Ncbp1 (Nuclear cap-binding protein subunit 1), Rattus norvegicus

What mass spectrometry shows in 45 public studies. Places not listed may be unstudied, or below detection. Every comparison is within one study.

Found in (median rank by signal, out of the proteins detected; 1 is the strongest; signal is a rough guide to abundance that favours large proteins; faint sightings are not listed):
heart primordium — no. 720 of 7200 (1 study)
astrocytes — no. 620 of 3700 (1 study)
primitive heart tube — no. 940 of 7100 (1 study)
thymus — no. 830 of 3800 (1 study)
INS-1 832/13 cells — no. 790 of 3200 (1 study)
INS-1E cells — no. 1200 of 6300 (2 studies, 1000 to 1300)
RCS cells — no. 900 of 3400 (1 study)
PC12 cells — no. 1200 of 3600 (3 studies, 1200 to 2000)
R28 cells — no. 1600 of 4200 (1 study)
prostate — no. 1600 of 3900 (1 study)
NR8383 cells — no. 2100 of 6000 (1 study)
cultured neuronal cells — no. 2200 of 6300 (1 study)
cortical neurons — no. 1900 of 4700 (1 study)
spleen — no. 1500 of 2600 (1 study)
INS-1 cells — no. 2100 of 5000 (1 study)
liver — no. 2300 of 5300 (2 studies, 2300 to 2400)
ovary — no. 1600 of 2400 (1 study)
testis — no. 1900 of 2900 (3 studies, 1500 to 2600)
cardiomyocytes — no. 2600 of 5500 (1 study)
submandibular gland — no. 2500 of 4700 (1 study)
kidney — no. 3100 of 7300 (3 studies, 2300 to 3300)
heart — no. 3100 of 6700 (1 study)
neurointermediate lobe of pituitary — no. 3200 of 7400 (2 studies, 2700 to 3700)
brain — no. 3200 of 6100 (2 studies, 2300 to 4100)
skeletal muscle — no. 2400 of 3400 (1 study)
cerebellum molecular layer — no. 3000 of 5100 (1 study)
spinal cord — no. 3500 of 6600 (3 studies, 2500 to 4100)
spermatids — no. 2800 of 4200 (1 study)
hippocampus — no. 3900 of 6800 (4 studies, 2800 to 4500)
kidney tubules — no. 3600 of 5900 (1 study)
trigeminal ganglion — no. 3400 of 4800 (1 study)
frontal cortex — no. 4100 of 6700 (1 study)
glomerulus — no. 4000 of 6200 (1 study)
bone marrow mesenchymal stromal cells — no. 4800 of 7300 (1 study)

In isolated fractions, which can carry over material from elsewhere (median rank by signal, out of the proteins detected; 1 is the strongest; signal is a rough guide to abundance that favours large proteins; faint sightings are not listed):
INS-1E cells, nucleus — no. 730 of 9300 (1 study)
INS-1E cells, membranes — no. 1100 of 9300 (1 study)
liver, microsomes — no. 1300 of 5400 (1 study)
INS-1E cells, cytoplasm — no. 1600 of 6800 (1 study)
L6 myoblasts, membranes — no. 1700 of 6200 (1 study)

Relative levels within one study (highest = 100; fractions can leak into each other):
skeletal muscle 100, testis 86, kidney 57, lung 44
fractions of INS-1E cells: nucleus 100, membranes 34, whole 31, cytoplasm 25

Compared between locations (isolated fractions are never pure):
Rattus norvegicus INS-1E cells; cytoplasm vs total lysate: 1.6-fold lower (n=3)
Rattus norvegicus INS-1E cells; nucleus vs total lysate: 3.1-fold higher (n=3)
Rattus norvegicus; leg muscle vs kidney: 1.8-fold higher (n=4)
Rattus norvegicus; testis vs kidney: 1.6-fold higher (n=4)

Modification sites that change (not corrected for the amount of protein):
S22 phosphorylation (Q56A27): differentiated rat L6 myotubes; hyperosmotic stress vs untreated: 2.1-fold higher (n=3)